== Macaca fascicularis SRP72 (Signal recognition particle subunit SRP72) ==

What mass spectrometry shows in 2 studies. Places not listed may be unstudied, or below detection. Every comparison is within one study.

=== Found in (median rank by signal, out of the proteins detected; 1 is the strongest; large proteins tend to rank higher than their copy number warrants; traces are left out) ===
- spinal cord — rank 2200 of 5200 (1 study)
- cerebral cortex — rank 2400 of 5300 (1 study)
- liver — rank 2800 of 4300 (1 study)